# Escherichia coli purB, Adenylosuccinate lyase

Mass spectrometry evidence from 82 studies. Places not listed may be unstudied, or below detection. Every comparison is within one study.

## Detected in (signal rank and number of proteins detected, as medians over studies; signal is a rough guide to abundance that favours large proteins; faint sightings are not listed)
* cultured cells (Escherichia coli with Escherichia virus T7)	rank 180 of 2700 (1 study)
* biofilm	rank 300 of 2100 (2 studies, 260 to 340)
* cultured cells	rank 290 of 1600 (67 studies, middle half 190 to 410)
* cultured cells (Escherichia coli with Eggerthella lenta)	rank 340 of 1300 (1 study)
* cultured cells (Escherichia coli with Piromyces finnis)	rank 390 of 1600 (1 study)
* adhered cells	rank 360 of 1000 (1 study)
* cultured cells (Escherichia coli with Escherichia phage hildybeyeler)	rank 570 of 2400 (1 study)
* SNU-C5 cells (Homo sapiens with Escherichia coli)	rank 3800 of 9100 (1 study)

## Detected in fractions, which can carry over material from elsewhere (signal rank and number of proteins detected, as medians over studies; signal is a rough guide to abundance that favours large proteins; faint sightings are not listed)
* cultured cells, membrane vesicles, gradient fraction 8	rank 61 of 2000 (1 study)
* cultured cells, membrane vesicles	rank 61 of 1500 (1 study)
* cultured cells, membrane vesicles, gradient fraction 10	rank 71 of 1100 (1 study)
* cultured cells, membrane vesicles, gradient fraction 7	rank 100 of 2000 (1 study)
* cultured cells, membrane vesicles, gradient fraction 11	rank 140 of 1900 (1 study)
* cultured cells, membranes	rank 160 of 2000 (1 study)
* culture medium (Escherichia phage lambda with Escherichia coli)	rank 140 of 1500 (1 study)
* cultured cells, soluble high molecular weight fraction	rank 160 of 1800 (1 study)
* cultured cells, ribosomes	rank 95 of 660 (1 study)
* cultured cells, membrane vesicles, gradient fraction 6	rank 170 of 2000 (1 study)
* cultured cells, membrane vesicles, gradient fraction 5	rank 210 of 2000 (1 study)
* cultured cells, protein aggregates	rank 250 of 2400 (1 study)
* cultured cells, membrane vesicles, gradient fraction 4	rank 240 of 2000 (1 study)
* cultured cells, soluble fraction	rank 250 of 2100 (1 study)
* cultured cells, OOPS interphase	rank 180 of 1100 (1 study)
* cultured cells, membrane vesicles, gradient fraction 3	rank 260 of 1600 (1 study)
* cultured cells, 20S particles	rank 340 of 1100 (1 study)

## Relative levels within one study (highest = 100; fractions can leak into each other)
* fractions of cultured cells: membrane vesicles, gradient fraction 8 100, membrane vesicles 99, membrane vesicles, gradient fraction 10 75, membrane vesicles, gradient fraction 7 74, down to membrane vesicles, gradient fraction 3 39
* fractions of cultured cells: Tris-soluble fraction 100, Tris/Triton X-100-soluble fraction 7

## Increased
* periplasmic hGH production (Hbp signal peptide) vs empty vector, in Escherichia coli W3110 Δrha cells carrying a rhamnose-inducible expression vector, grown in LB: 1.6× (n=3)
* nanopillar surface NW-850-5 vs smooth titanium control surface, in Escherichia coli K12 cells recovered from titanium discs after 24 h: 1.4× (n=3)
* 45 min outgrowth vs stationary phase (0 min), in Escherichia coli K-12 cells growing in LB: 2.7× (n=2)
* 90 min outgrowth vs stationary phase (0 min), in Escherichia coli K-12 cells growing in LB: 7.1× (n=2)
* exponential phase vs lag phase, in Escherichia coli K-12 DH5α cells grown in M9LB medium: 1.4× (n=3)
* mnmA deletion vs wild type, in Escherichia coli BW25113 cells grown anaerobically in LB with nitrate: 1.6× (n=3)
* corramycin (0.125x MIC) vs DMSO, in Escherichia coli ATCC 25922 cells grown in LB to early stationary phase: 1.6× (n=4)
* glucose plus casamino acids vs glucose only, strain LY177, in Escherichia coli cells grown in M9 minimal medium: 2.4× (n=3)
* EPEC-0 infection (2 h) vs uninfected, in human SNU-C5 colorectal cancer cells: 4.7× (n=2)
* EPEC-1 infection (2 h) vs uninfected, in human SNU-C5 colorectal cancer cells: 20× (n=2)
* EPEC-2 infection (2 h) vs uninfected, in human SNU-C5 colorectal cancer cells: 17× (n=2)
* EPEC-1 TirAA infection (2 h) vs uninfected, in human SNU-C5 colorectal cancer cells: 25× (n=2)

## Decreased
* human serum vs RPMI medium, 2 h, in Escherichia coli clinical strain MS14387 cells: 1.8× (n=6)
* early stationary phase vs exponential phase, in Escherichia coli K-12 DH5α cells grown in M9LB medium: 1.6× (n=3)
* early stationary phase vs exponential phase, in OOPS interphase (protein-RNA adducts) from UV-cross-linked Escherichia coli K-12 DH5α cells grown in M9LB medium: 1.3× (n=3)
* evolved K4Me1 vs K4e parental strain, during mevalonate production, in engineered formatotrophic Escherichia coli K4 strains carrying the mevalonate pathway plasmid: 2× (n=4)
* evolved K4Me1 vs K4e parental strain, in engineered formatotrophic Escherichia coli K4 strains: 1.6× (n=3)
* strain LY177 vs strain BW25113, both in glucose, in Escherichia coli cells grown in M9 minimal medium: 1.9× (n=3)

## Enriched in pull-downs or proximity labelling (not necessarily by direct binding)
* DXPS-ABP 1 adduct pull-down vs biotin control, in pull-downs from Escherichia coli MG1655 lysate with immobilized DXPS-ABP 1 adducts: 3.7× (n=3, technical repeats)

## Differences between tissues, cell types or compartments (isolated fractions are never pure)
* Tris/Triton X-100-soluble fraction vs Tris-soluble fraction, in Escherichia coli K-12 MG1655 cells grown in LB to early stationary phase: 9.3× lower (n=3)
* outer membrane vesicles vs parent whole bacteria, in Escherichia coli cultured cells: 17× higher (n=3)